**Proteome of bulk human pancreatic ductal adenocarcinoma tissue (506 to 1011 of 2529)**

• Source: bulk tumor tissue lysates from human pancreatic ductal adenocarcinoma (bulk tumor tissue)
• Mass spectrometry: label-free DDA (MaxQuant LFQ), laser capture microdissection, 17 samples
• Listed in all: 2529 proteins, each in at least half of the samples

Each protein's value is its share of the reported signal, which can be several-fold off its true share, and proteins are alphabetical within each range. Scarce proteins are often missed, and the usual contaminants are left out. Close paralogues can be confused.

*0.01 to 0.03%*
gene name	accession	protein
AARS1	P49588	Alanine--tRNA ligase, cytoplasmic
ACAD9	Q9H845	Complex I assembly factor ACAD9, mitochondrial
ACAT1	P24752	Acetyl-CoA acetyltransferase, mitochondrial
ACLY	P53396	ATP-citrate synthase
ACO1	P21399	Cytoplasmic aconitate hydratase
ACTR1A	P61163	Alpha-centractin
ADH5	P11766	Alcohol dehydrogenase class-3
AGRN	O00468	Agrin
AK2	P54819	Adenylate kinase 2, mitochondrial
AKR1B1	P15121	Aldo-keto reductase family 1 member B1
AKR1C3	P42330	Aldo-keto reductase family 1 member C3
ALDH1B1	P30837	Aldehyde dehydrogenase X, mitochondrial
ALDOC	P09972	Fructose-bisphosphate aldolase C
AMBP	P02760	Protein AMBP
ANXA7	P20073	Annexin A7
AP2A1	O95782	AP-2 complex subunit alpha-1
APEX1	P27695	DNA repair nuclease/redox regulator APEX1
APMAP	Q9HDC9	Adipocyte plasma membrane-associated protein
APOD	P05090	Apolipoprotein D
APOE	P02649	Apolipoprotein E
APRT	P07741	Adenine phosphoribosyltransferase
ARCN1	P48444	Coatomer subunit delta
ARF1/ARF3	P84077	ADP-ribosylation factor 1
ARF4	P18085	ADP-ribosylation factor 4
ARPC3	O15145	Actin-related protein 2/3 complex subunit 3
ASAH1	Q13510	Acid ceramidase
ASPH	Q12797	Aspartyl/asparaginyl beta-hydroxylase
ATL3	Q6DD88	Atlastin-3
ATP1B1	P05026	Sodium/potassium-transporting ATPase subunit beta-1
ATP5F1C	P36542	ATP synthase F(1) complex subunit gamma, mitochondrial
ATP5PD	O75947	ATP synthase peripheral stalk subunit d, mitochondrial
ATP5PO	P48047	ATP synthase peripheral stalk subunit OSCP, mitochondrial
ATP6V1A	P38606	V-type proton ATPase catalytic subunit A
ATP6V1B2/ATP6V1B1	P21281	V-type proton ATPase subunit B, brain isoform
AZGP1	P25311	Zinc-alpha-2-glycoprotein
AZU1	P20160	Azurocidin
B2M	P61769	Beta-2-microglobulin
BASP1	P80723	Brain acid soluble protein 1
BCAP31	P51572	B-cell receptor-associated protein 31
BLVRB	P30043	Flavin reductase (NADPH)
BSG	P35613	Basigin
C1R	P00736	Complement C1r subcomponent
C1S	P09871	Complement C1s subcomponent
C5	P01031	Complement C5
C7	P10643	Complement component C7
C8B	P07358	Complement component C8 beta chain
CAPZA2	P47755	F-actin-capping protein subunit alpha-2
CAST	P20810	Calpastatin
CBX3	Q13185	Chromobox protein homolog 3
CCT4	P50991	T-complex protein 1 subunit delta
CDC42/RHOJ/RHOQ	P60953	Cell division control protein 42 homolog
CHCHD3	Q9NX63	MICOS complex subunit MIC19
CKMT1A	P12532	Creatine kinase U-type, mitochondrial
CLIC4	Q9Y696	Chloride intracellular channel protein 4
COL15A1	P39059	Collagen alpha-1(XV) chain
COL18A1	P39060	Collagen alpha-1(XVIII) chain
COL4A1/COL4A5	P02462	Collagen alpha-1(IV) chain
COPE	O14579	Coatomer subunit epsilon
CORO1B	Q9BR76	Coronin-1B
COTL1	Q14019	Coactosin-like protein
COX4I1	P13073	Cytochrome c oxidase subunit 4 isoform 1, mitochondrial
COX5A	P20674	Cytochrome c oxidase subunit 5A, mitochondrial
COX5B	P10606	Cytochrome c oxidase subunit 5B, mitochondrial
COX6B1	P14854	Cytochrome c oxidase subunit 6B1
COX7A2	P14406	Cytochrome c oxidase subunit 7A2, mitochondrial
CPNE3/CPNE8/CPNE5/…	O75131	Copine-3
CRIP2	P52943	Cysteine-rich protein 2
CRYZ	Q08257	Quinone oxidoreductase
CS	O75390	Citrate synthase, mitochondrial
CSRP2	Q16527	Cysteine and glycine-rich protein 2
CTNNB1	P35222	Catenin beta-1
CTSC	P53634	Dipeptidyl peptidase 1
CTSE	P14091	Cathepsin E
CTSG	P08311	Cathepsin G
CTSZ	Q9UBR2	Cathepsin Z
CTTN	Q14247	Src substrate cortactin
CYC1	P08574	Cytochrome c1, heme protein, mitochondrial
CYCS	P99999	Cytochrome c
CYFIP1	Q7L576	Cytoplasmic FMR1-interacting protein 1
DBNL	Q9UJU6	Drebrin-like protein
DCTN1	Q14203	Dynactin subunit 1
DCTN2	Q13561	Dynactin subunit 2
DDAH1	O94760	N(G),N(G)-dimethylarginine dimethylaminohydrolase 1
DDAH2	O95865	Putative hydrolase DDAH2
DDB1	Q16531	DNA damage-binding protein 1
DDOST	P39656	Dolichyl-diphosphooligosaccharide--protein glycosyltransferase 48 kDa subunit
DDX1	Q92499	ATP-dependent RNA helicase DDX1
DECR1	Q16698	2,4-dienoyl-CoA reductase [(3E)-enoyl-CoA-producing], mitochondrial
DES	P17661	Desmin
DHX15	O43143	ATP-dependent RNA helicase DHX15
DLST	P36957	Dihydrolipoyllysine-residue succinyltransferase component of 2-oxoglutarate dehydrogenase complex, mitochondrial
DNM2	P50570	Dynamin-2
DPP3	Q9NY33	Dipeptidyl peptidase 3
ECH1	Q13011	Delta(3,5)-Delta(2,4)-dienoyl-CoA isomerase, mitochondrial
EEA1	Q15075	Early endosome antigen 1
EFEMP2	O95967	EGF-containing fibulin-like extracellular matrix protein 2
EFHD2	Q96C19	EF-hand domain-containing protein D2
EHD1	Q9H4M9	EH domain-containing protein 1
EHD2	Q9NZN4	EH domain-containing protein 2
EHD4	Q9H223	EH domain-containing protein 4
EIF2S1	P05198	Eukaryotic translation initiation factor 2 subunit 1
EIF3A	Q14152	Eukaryotic translation initiation factor 3 subunit A
EIF4A2	Q14240	Eukaryotic initiation factor 4A-II
EIF4G1/C7orf57	Q04637	Eukaryotic translation initiation factor 4 gamma 1
EIF4H	Q15056	Eukaryotic translation initiation factor 4H
EIF6	P56537	Eukaryotic translation initiation factor 6
ELMO2	Q96JJ3	Engulfment and cell motility protein 2
EML4	Q9HC35	Echinoderm microtubule-associated protein-like 4
EPB41L2	O43491	Band 4.1-like protein 2
EPHX1	P07099	Epoxide hydrolase 1
ERP44	Q9BS26	Endoplasmic reticulum resident protein 44
ESD	P10768	S-formylglutathione hydrolase
ESYT1	Q9BSJ8	Extended synaptotagmin-1
ETFB	P38117	Electron transfer flavoprotein subunit beta
FBP1	P09467	Fructose-1,6-bisphosphatase 1
FERMT2	Q96AC1	Fermitin family homolog 2
FH	P07954	Fumarate hydratase, mitochondrial
FHL1	Q13642	Four and a half LIM domains protein 1
FLNC	Q14315	Filamin-C
FTH1	P02794	Ferritin heavy chain
FUBP1	Q96AE4	Far upstream element-binding protein 1
GDI1	P31150	Rab GDP dissociation inhibitor alpha
GGT5	P36269	Glutathione hydrolase 5 proenzyme
GLO1	Q04760	Lactoylglutathione lyase
GLOD4	Q9HC38	Glyoxalase domain-containing protein 4
GNB2	P62879	Guanine nucleotide-binding protein G(I)/G(S)/G(T) subunit beta-2
GOT2	P00505	Aspartate aminotransferase, mitochondrial
GSTK1	Q9Y2Q3	Glutathione S-transferase kappa 1
H1-2	P16403	Histone H1.2
HDGF	P51858	Hepatoma-derived growth factor
HEXB	P07686	Beta-hexosaminidase subunit beta
HINT1	P49773	Adenosine 5'-monophosphoramidase HINT1
HK1	P19367	Hexokinase-1
HLA-DRA	P01903	HLA class II histocompatibility antigen, DR alpha chain
HMGB2	P26583	High mobility group protein B2
HNRNPD	Q14103	Heterogeneous nuclear ribonucleoprotein D0
HNRNPDL	O14979	Heterogeneous nuclear ribonucleoprotein D-like
HNRNPH3	P31942	Heterogeneous nuclear ribonucleoprotein H3
HNRNPR	O43390	Heterogeneous nuclear ribonucleoprotein R
HP1BP3	Q5SSJ5	Heterochromatin protein 1-binding protein 3
HRG	P04196	Histidine-rich glycoprotein
HSD17B10	Q99714	3-hydroxyacyl-CoA dehydrogenase type-2
HSD17B4	P51659	Peroxisomal multifunctional enzyme type 2
HSPH1	Q92598	Heat shock protein 105 kDa
IGHV3-74	A0A0B4J1X5	Immunoglobulin heavy variable 3-74
IGKV3-15/IGKV3D-7	P01624	Immunoglobulin kappa variable 3-15
IGKV3-20	P01619	Immunoglobulin kappa variable 3-20
IGKV3D-11/IGKV3-11	A0A0A0MRZ8	Immunoglobulin kappa variable 3D-11
ILF2	Q12905	Interleukin enhancer-binding factor 2
ILK	Q13418	Scaffold protein ILK
ITGAV	P06756	Integrin alpha-V
ITGB2	P05107	Integrin beta-2
ITGB4	P16144	Integrin beta-4
ITIH4	Q14624	Inter-alpha-trypsin inhibitor heavy chain H4
KCTD12/KCTD16/KCTD8	Q96CX2	BTB/POZ domain-containing protein KCTD12
KHSRP	Q92945	Far upstream element-binding protein 2
LAMA4	Q16363	Laminin subunit alpha-4
LAMA5	O15230	Laminin subunit alpha-5
LAMB3	Q13751	Laminin subunit beta-3
LAMC2	Q13753	Laminin subunit gamma-2
LIMA1	Q9UHB6	LIM domain and actin-binding protein 1
LIMS1/LIMS3	P48059	LIM and senescent cell antigen-like-containing domain protein 1
LMAN2	Q12907	Vesicular integral-membrane protein VIP36
LRPPRC	P42704	Leucine-rich PPR motif-containing protein, mitochondrial
LSP1	P33241	Lymphocyte-specific protein 1
LTBP2	Q14767	Latent-transforming growth factor beta-binding protein 2
LXN	Q9BS40	Latexin
MAPK1	P28482	Mitogen-activated protein kinase 1
MAT2A	P31153	S-adenosylmethionine synthase isoform type-2
MAT2B	Q9NZL9	Methionine adenosyltransferase 2 subunit beta
MATR3	P43243	Matrin-3
MFAP2	P55001	Microfibrillar-associated protein 2
MFAP4	P55083	Microfibril-associated glycoprotein 4
MFAP5	Q13361	Microfibrillar-associated protein 5
MNDA	P41218	Myeloid cell nuclear differentiation antigen
MTHFD1	P11586	C-1-tetrahydrofolate synthase, cytoplasmic
MTPN	P58546	Myotrophin
MUC1	P15941	Mucin-1
MUC5B	Q9HC84	Mucin-5B
MX1	P20591	Interferon-induced GTP-binding protein Mx1
MXRA5	Q9NR99	Matrix-remodeling-associated protein 5
MYDGF	Q969H8	Myeloid-derived growth factor
MYLK	Q15746	Myosin light chain kinase, smooth muscle
MYO1D	O94832	Unconventional myosin-Id
MZB1	Q8WU39	Marginal zone B- and B1-cell-specific protein
NAGK	Q9UJ70	N-acetyl-D-glucosamine kinase
NANS	Q9NR45	N-acetylneuraminate-9-phosphate synthase
NDRG1	Q92597	Protein NDRG1
NDUFS1	P28331	NADH-ubiquinone oxidoreductase 75 kDa subunit, mitochondrial
NNMT	P40261	Nicotinamide N-methyltransferase
NNT	Q13423	NAD(P) transhydrogenase, mitochondrial
NQO1	P15559	NAD(P)H dehydrogenase [quinone] 1
NSF	P46459	Vesicle-fusing ATPase
NUCB1	Q02818	Nucleobindin-1
NUMA1	Q14980	Nuclear mitotic apparatus protein 1
NUTF2	P61970	Nuclear transport factor 2
ORM2	P19652	Alpha-1-acid glycoprotein 2
OTUB1	Q96FW1	Ubiquitin thioesterase OTUB1
P4HA1	P13674	Prolyl 4-hydroxylase subunit alpha-1
PA2G4	Q9UQ80	Proliferation-associated protein 2G4
PAFAH1B1	P43034	Platelet-activating factor acetylhydrolase IB subunit beta
PAK2	Q13177	Serine/threonine-protein kinase PAK 2
PARP1	P09874	Poly [ADP-ribose] polymerase 1
PCOLCE	Q15113	Procollagen C-endopeptidase enhancer 1
PDCD6	O75340	Programmed cell death protein 6
PDLIM4	P50479	PDZ and LIM domain protein 4
PDXK	O00764	Pyridoxal kinase
PFKL	P17858	ATP-dependent 6-phosphofructokinase, liver type
PGLS	O95336	6-phosphogluconolactonase
PGM2	Q96G03	Phosphopentomutase
PGRMC1	O00264	Membrane-associated progesterone receptor component 1
PIGR	P01833	Polymeric immunoglobulin receptor
PPP1CB	P62140	Serine/threonine-protein phosphatase PP1-beta catalytic subunit
PPP2CA	P67775	Serine/threonine-protein phosphatase 2A catalytic subunit alpha isoform
PPP2R1A	P30153	Serine/threonine-protein phosphatase 2A 65 kDa regulatory subunit A alpha isoform
PRPF19	Q9UMS4	Pre-mRNA-processing factor 19
PSMA1	P25786	Proteasome subunit alpha type-1
PSMA3	P25788	Proteasome subunit alpha type-3
PSMA4	P25789	Proteasome subunit alpha type-4
PSMA5	P28066	Proteasome subunit alpha type-5
PSMA7/PSMA8	O14818	Proteasome subunit alpha type-7
PSMB1	P20618	Proteasome subunit beta type-1
PSMB4	P28070	Proteasome subunit beta type-4
PSMC2	P35998	26S proteasome regulatory subunit 7
PSMC6	P62333	26S proteasome regulatory subunit 10B
PSMD11	O00231	26S proteasome non-ATPase regulatory subunit 11
PSMD2	Q13200	26S proteasome non-ATPase regulatory subunit 2
PSMD3	O43242	26S proteasome non-ATPase regulatory subunit 3
PSME2	Q9UL46	Proteasome activator complex subunit 2
PTGES3	Q15185	Prostaglandin E synthase 3
PYGL	P06737	Glycogen phosphorylase, liver form
RAB14	P61106	Ras-related protein Rab-14
RAB5C	P51148	Ras-related protein Rab-5C
RALY	Q9UKM9	RNA-binding protein Raly
RARS1	P54136	Arginine--tRNA ligase, cytoplasmic
RBMX/RBMXL2/RBMXL3	P38159	RNA-binding motif protein, X chromosome
RCN1	Q15293	Reticulocalbin-1
RCN3	Q96D15	Reticulocalbin-3
REG1A	P05451	Lithostathine-1-alpha
RNASE3	P12724	Eosinophil cationic protein
RPL10A	P62906	Large ribosomal subunit protein uL1
RPL11	P62913	Large ribosomal subunit protein uL5
RPL13	P26373	Large ribosomal subunit protein eL13
RPL17	P18621	Large ribosomal subunit protein uL22
RPL18	Q07020	Large ribosomal subunit protein eL18
RPL23A	P62750	Large ribosomal subunit protein uL23
RPL32	P62910	Large ribosomal subunit protein eL32
RPLP1	P05386	Large ribosomal subunit protein P1
RPS11	P62280	Small ribosomal subunit protein uS17
RPS13	P62277	Small ribosomal subunit protein uS15
RPS14	P62263	Small ribosomal subunit protein uS11
RPS15A	P62244	Small ribosomal subunit protein uS8
RPS18	P62269	Small ribosomal subunit protein uS13
RPS19	P39019	Small ribosomal subunit protein eS19
RPS20	P60866	Small ribosomal subunit protein uS10
RPS25	P62851	Small ribosomal subunit protein eS25
RPS5	P46782	Small ribosomal subunit protein uS7
RSU1	Q15404	Ras suppressor protein 1
RTCB	Q9Y3I0	RNA-splicing ligase RtcB homolog
RUVBL1	Q9Y265	RuvB-like 1
SAR1A	Q9NR31	Small COPII coat GTPase SAR1A
SARS1	P49591	Serine--tRNA ligase, cytoplasmic
SCP2	P22307	Sterol carrier protein 2
SEC13	P55735	Protein SEC13 homolog
SELENBP1	Q13228	Methanethiol oxidase
SEPTIN9	Q9UHD8	Septin-9
SERPINB5	P36952	Serpin B5
SERPINB6	P35237	Serpin B6
SERPING1	P05155	Plasma protease C1 inhibitor
SFN	P31947	14-3-3 protein sigma
SFXN3	Q9BWM7	Sideroflexin-3
SH3BGRL	O75368	Adapter SH3BGRL
SLC25A24	Q6NUK1	Mitochondrial adenyl nucleotide antiporter SLC25A24
SLC25A6	P12236	ADP/ATP translocase 3
SNX1	Q13596	Sorting nexin-1
SNX2	O60749	Sorting nexin-2
SNX6	Q9UNH7	Sorting nexin-6
SRI	P30626	Sorcin
SRSF2/SRSF8	Q01130	Serine/arginine-rich splicing factor 2
SRSF7	Q16629	Serine/arginine-rich splicing factor 7
SSR4	P51571	Translocon-associated protein subunit delta
ST13	P50502	Hsc70-interacting protein
STAT3	P40763	Signal transducer and activator of transcription 3
STOM	P27105	Stomatin
STT3A	P46977	Dolichyl-diphosphooligosaccharide--protein glycosyltransferase subunit STT3A
SUB1	P53999	Activated RNA polymerase II transcriptional coactivator p15
SUCLG2	Q96I99	Succinate--CoA ligase [GDP-forming] subunit beta, mitochondrial
SUMO2/SUMO4/SUMO3	P61956	Small ubiquitin-related modifier 2
TBCA	O75347	Tubulin-specific chaperone A
TES	Q9UGI8	Testin
THY1	P04216	Thy-1 membrane glycoprotein
TICAM2/TMED7	Q86XR7	TIR domain-containing adapter molecule 2
TIMP1	P01033	Metalloproteinase inhibitor 1
TINAGL1	Q9GZM7	Tubulointerstitial nephritis antigen-like
TMED9	Q9BVK6	Transmembrane emp24 domain-containing protein 9
TMEM43	Q9BTV4	Transmembrane protein 43
TMOD3	Q9NYL9	Tropomodulin-3
TNKS1BP1	Q9C0C2	182 kDa tankyrase-1-binding protein
TPD52L2	O43399	Tumor protein D54
TPT1	P13693	Translationally-controlled tumor protein
TRIM28	Q13263	Transcription intermediary factor 1-beta
TST	Q16762	Thiosulfate sulfurtransferase
TTN	Q8WZ42	Titin
TUBB6	Q9BUF5	Tubulin beta-6 chain
UBE2N	P61088	Ubiquitin-conjugating enzyme E2 N
USP14	P54578	Ubiquitin carboxyl-terminal hydrolase 14
USP5/USP13	P45974	Ubiquitin carboxyl-terminal hydrolase 5
UTRN	P46939	Utrophin
VASP	P50552	Vasodilator-stimulated phosphoprotein
VDAC3	Q9Y277	Non-selective voltage-gated ion channel VDAC3
VPS35	Q96QK1	Vacuolar protein sorting-associated protein 35
YBX1/YBX2	P67809	Y-box-binding protein 1
YWHAH	Q04917	14-3-3 protein eta

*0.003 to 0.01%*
symbol	protein id	name
ABHD14B	Q96IU4	Putative protein-lysine deacylase ABHD14B
ADD1/ADD2	P35611	Alpha-adducin
AFM	P43652	Afamin
AHCYL1	O43865	S-adenosylhomocysteine hydrolase-like protein 1
AIMP1	Q12904	Aminoacyl tRNA synthase complex-interacting multifunctional protein 1
AK1/AK5	P00568	Adenylate kinase isoenzyme 1
AKR7A2	O43488	Aflatoxin B1 aldehyde reductase member 2
ANP32A/ANP32D/ANP32CP	P39687	Acidic leucine-rich nuclear phosphoprotein 32 family member A
ANXA10	Q9UJ72	Annexin A10
AOC3/AOC2	Q16853	Amine oxidase [copper-containing] 3
APEH	P13798	Acylamino-acid-releasing enzyme
APOC3	P02656	Apolipoprotein C-III
ASS1	P00966	Argininosuccinate synthase
ATOX1	O00244	Copper transport protein ATOX1
ATP5PB	P24539	ATP synthase peripheral stalk subunit b, mitochondrial
BANF1	O75531	Barrier-to-autointegration factor
CAV1/CAV3	Q03135	Caveolin-1
CD44	P16070	CD44 antigen
CD55	P08174	Complement decay-accelerating factor
CDC37	Q16543	Hsp90 co-chaperone Cdc37
CDV3	Q9UKY7	Protein CDV3 homolog
CEACAM5	P06731	Cell adhesion molecule CEACAM5
CGN	Q9P2M7	Cingulin
CLEC3B	P05452	Tetranectin
CLINT1	Q14677	Clathrin interactor 1
CLTA	P09496	Clathrin light chain A
CLTB	P09497	Clathrin light chain B
CNP	P09543	2',3'-cyclic-nucleotide 3'-phosphodiesterase
CNPY2	Q9Y2B0	Protein canopy homolog 2
COL5A1	P20908	Collagen alpha-1(V) chain
COL5A2	P05997	Collagen alpha-2(V) chain
COPZ1	P61923	Coatomer subunit zeta-1
COX6C	P09669	Cytochrome c oxidase subunit 6C
CTSH	P09668	Pro-cathepsin H
CTSS	P25774	Cathepsin S
DDT/DDTL	P30046	D-dopachrome decarboxylase
DDX3X/DDX4	O00571	ATP-dependent RNA helicase DDX3X
DDX5	P17844	Probable ATP-dependent RNA helicase DDX5
DDX6	P26196	Probable ATP-dependent RNA helicase DDX6
DENND4C	Q5VZ89	DENN domain-containing protein 4C
DHRS7	Q9Y394	Dehydrogenase/reductase SDR family member 7
DNAJB11	Q9UBS4	DnaJ homolog subfamily B member 11
DNAJC3	Q13217	DnaJ homolog subfamily C member 3
DNPEP	Q9ULA0	Aspartyl aminopeptidase
DPP7	Q9UHL4	Dipeptidyl peptidase 2
DYNC1I2	Q13409	Cytoplasmic dynein 1 intermediate chain 2
EEF1B2	P24534	Elongation factor 1-beta
EFTUD2	Q15029	116 kDa U5 small nuclear ribonucleoprotein component
EIF3B	P55884	Eukaryotic translation initiation factor 3 subunit B
EIF3L	Q9Y262	Eukaryotic translation initiation factor 3 subunit L
ELAVL1/ELAVL4	Q15717	ELAV-like protein 1
EPPK1	P58107	Epiplakin
ERLIN2	O94905	Erlin-2
ETHE1	O95571	Persulfide dioxygenase ETHE1, mitochondrial
FAM114A1	Q8IWE2	Protein NOXP20
FAM120A/FAM120A2P	Q9NZB2	Constitutive coactivator of PPAR-gamma-like protein 1
FAP	Q12884	Prolyl endopeptidase FAP
FARSB	Q9NSD9	Phenylalanine--tRNA ligase beta subunit
FBL	P22087	rRNA 2'-O-methyltransferase fibrillarin
FBLIM1	Q8WUP2	Filamin-binding LIM protein 1
FDPS	P14324	Farnesyl pyrophosphate synthase
FERMT3	Q86UX7	Fermitin family homolog 3
FKBP2	P26885	Peptidyl-prolyl cis-trans isomerase FKBP2
FKBP3	Q00688	Peptidyl-prolyl cis-trans isomerase FKBP3
G3BP1	Q13283	Ras GTPase-activating protein-binding protein 1
GAA	P10253	Lysosomal alpha-glucosidase
GATM	P50440	Glycine amidinotransferase, mitochondrial
GBE1	Q04446	1,4-alpha-glucan-branching enzyme
GCN1	Q92616	Stalled ribosome sensor GCN1
GFUS	Q13630	GDP-L-fucose synthase
GLG1	Q92896	Golgi apparatus protein 1
GLRX	P35754	Glutaredoxin-1
GMDS	O60547	GDP-mannose 4,6 dehydratase
GMPPB	Q9Y5P6	Mannose-1-phosphate guanylyltransferase catalytic subunit beta
GNAS/GNAL	P63092	Guanine nucleotide-binding protein G(s) subunit alpha isoforms short
GOT1	P17174	Aspartate aminotransferase, cytoplasmic
GPD2	P43304	Glycerol-3-phosphate dehydrogenase, mitochondrial
GPX3	P22352	Glutathione peroxidase 3
GSTM3	P21266	Glutathione S-transferase Mu 3
H2BC21/H2BC3/H2BC17/…	Q16778	Histone H2B type 2-E
HCLS1	P14317	Hematopoietic lineage cell-specific protein
HLA-DRB1	P01911	HLA class II histocompatibility antigen, DRB1 beta chain
HNRNPH2	P55795	Heterogeneous nuclear ribonucleoprotein H2
HNRNPUL1	Q9BUJ2	Heterogeneous nuclear ribonucleoprotein U-like protein 1
IARS1	P41252	Isoleucine--tRNA ligase, cytoplasmic
IFI16/PYHIN1	Q16666	Gamma-interferon-inducible protein 16
IGHG4	P01861	Immunoglobulin heavy constant gamma 4
IGLV1-47	P01700	Immunoglobulin lambda variable 1-47
IMPDH2	P12268	Inosine-5'-monophosphate dehydrogenase 2
IPO5/RANBP6	O00410	Importin-5
ITGA2	P17301	Integrin alpha-2
ITGA6	P23229	Integrin alpha-6
ITGAM/ITGAD	P11215	Integrin alpha-M
ITIH3	Q06033	Inter-alpha-trypsin inhibitor heavy chain H3
KARS1	Q15046	Lysine--tRNA ligase
LAMB2/LAMB4	P55268	Laminin subunit beta-2
LAMP1	P11279	Lysosome-associated membrane glycoprotein 1
LMO7	Q8WWI1	LIM domain only protein 7
LRRFIP1	Q32MZ4	Leucine-rich repeat flightless-interacting protein 1
MACROH2A2	Q9P0M6	Core histone macro-H2A.2
MANF	P55145	Mesencephalic astrocyte-derived neurotrophic factor
MLEC	Q14165	Malectin
MMP9	P14780	Matrix metalloproteinase-9
MT-CO2	P00403	Cytochrome c oxidase subunit 2
MTCH2	Q9Y6C9	Mitochondrial carrier homolog 2
MYO6	Q9UM54	Unconventional myosin-VI
NAP1L4	Q99733	Nucleosome assembly protein 1-like 4
NAPRT	Q6XQN6	Nicotinate phosphoribosyltransferase
NARS1	O43776	Asparagine--tRNA ligase, cytoplasmic
NHERF1	O14745	Na(+)/H(+) exchange regulatory cofactor NHE-RF1
NSFL1C	Q9UNZ2	NSFL1 cofactor p47
OGDH/OGDHL	Q02218	2-oxoglutarate dehydrogenase complex component E1
PAICS	P22234	Bifunctional phosphoribosylaminoimidazole carboxylase/phosphoribosylaminoimidazole succinocarboxamide synthetase
PALM	O75781	Paralemmin-1
PCBP2/PCBP3	Q15366	Poly(rC)-binding protein 2
PCNA	P12004	Proliferating cell nuclear antigen
PDHB	P11177	Pyruvate dehydrogenase E1 component subunit beta, mitochondrial
PODN	Q7Z5L7	Podocan
POR	P16435	NADPH--cytochrome P450 reductase
PPA2	Q9H2U2	Inorganic pyrophosphatase 2, mitochondrial
PPL	O60437	Periplakin
PPP1R12A	O14974	Protein phosphatase 1 regulatory subunit 12A
PPP1R7	Q15435	Protein phosphatase 1 regulatory subunit 7
PPT1	P50897	Palmitoyl-protein thioesterase 1
PRKAR2A	P13861	cAMP-dependent protein kinase type II-alpha regulatory subunit
PSMC4	P43686	26S proteasome regulatory subunit 6B
PSMD1	Q99460	26S proteasome non-ATPase regulatory subunit 1
PSMD13	Q9UNM6	26S proteasome non-ATPase regulatory subunit 13
PSMD6	Q15008	26S proteasome non-ATPase regulatory subunit 6
PTK7	Q13308	Inactive tyrosine-protein kinase 7
QARS1	P47897	Glutamine--tRNA ligase
RAC2	P15153	Ras-related C3 botulinum toxin substrate 2
RAD23B	P54727	UV excision repair protein RAD23 homolog B
RBBP4	Q09028	Histone-binding protein RBBP4
RCC2	Q9P258	Protein RCC2
RECQL	P46063	ATP-dependent DNA helicase Q1
RHOG	P84095	Rho-related GTP-binding protein RhoG
RPL14	P50914	Large ribosomal subunit protein eL14
RPL26	P61254	Large ribosomal subunit protein uL24
RPL3	P39023	Large ribosomal subunit protein uL3
RPL35A	P18077	Large ribosomal subunit protein eL33
RPL8	P62917	Large ribosomal subunit protein uL2
RPL9	P32969	Large ribosomal subunit protein uL6
RPS17	P08708	Small ribosomal subunit protein eS17
RPS21	P63220	Small ribosomal subunit protein eS21
RPS27	P42677	Small ribosomal subunit protein eS27
RPS27L	Q71UM5	Ribosomal protein eS27-like
RTN3	O95197	Reticulon-3
RUVBL2	Q9Y230	RuvB-like 2
S100A12	P80511	Protein S100-A12
SCARB2	Q14108	Lysosome membrane protein 2
SDHB	P21912	Succinate dehydrogenase [ubiquinone] iron-sulfur subunit, mitochondrial
SEC22B	O75396	Vesicle-trafficking protein SEC22b
SEC23A	Q15436	Protein transport protein Sec23A
SEC24D	O94855	Protein transport protein Sec24D
SEPTIN8	Q92599	Septin-8
SF3B3	Q15393	Splicing factor 3B subunit 3
SFXN1	Q9H9B4	Sideroflexin-1
SH3BGRL3	Q9H299	SH3 domain-binding glutamic acid-rich-like protein 3
SLC25A11	Q02978	Mitochondrial 2-oxoglutarate/malate carrier protein
SLC2A1	P11166	Solute carrier family 2, facilitated glucose transporter member 1
SNU13	P55769	NHP2-like protein 1
SNX3	O60493	Sorting nexin-3
SOD3	P08294	Extracellular superoxide dismutase [Cu-Zn]
SORBS1	Q9BX66	Sorbin and SH3 domain-containing protein 1
SORD	Q00796	Sorbitol dehydrogenase
SPARC	P09486	SPARC
SRP9	P49458	Signal recognition particle 9 kDa protein
SRSF6	Q13247	Serine/arginine-rich splicing factor 6
SSB	P05455	Lupus La protein
STMN1/STMN2	P16949	Stathmin
STRAP	Q9Y3F4	Serine-threonine kinase receptor-associated protein
SUCLA2	Q9P2R7	Succinate--CoA ligase [ADP-forming] subunit beta, mitochondrial
SUCLG1	P53597	Succinate--CoA ligase [ADP/GDP-forming] subunit alpha, mitochondrial
SUGT1	Q9Y2Z0	Protein SGT1 homolog
TFG	Q92734	Protein TFG
TGFB1I1	O43294	Transforming growth factor beta-1-induced transcript 1 protein
TKFC	Q3LXA3	Triokinase/FMN cyclase
TM9SF3	Q9HD45	Transmembrane 9 superfamily member 3
TMPO	P42167	Lamina-associated polypeptide 2, isoforms beta/gamma
TMT1A	Q9H8H3	Thiol S-methyltransferase TMT1A
TPD52	P55327	Tumor protein D52
TUBA1A/TUBA3E	Q71U36	Tubulin alpha-1A chain
TUBA4A	P68366	Tubulin alpha-4A chain
TUBB3	Q13509	Tubulin beta-3 chain
TXNDC17	Q9BRA2	Thioredoxin domain-containing protein 17
TXNL1	O43396	Thioredoxin-like protein 1
TXNRD1	Q16881	Thioredoxin reductase 1, cytoplasmic
UCHL1	P09936	Ubiquitin carboxyl-terminal hydrolase isozyme L1
UPF1	Q92900	Regulator of nonsense transcripts 1
VPS26A	O75436	Vacuolar protein sorting-associated protein 26A
XPNPEP1	Q9NQW7	Xaa-Pro aminopeptidase 1
XPO1	O14980	Exportin-1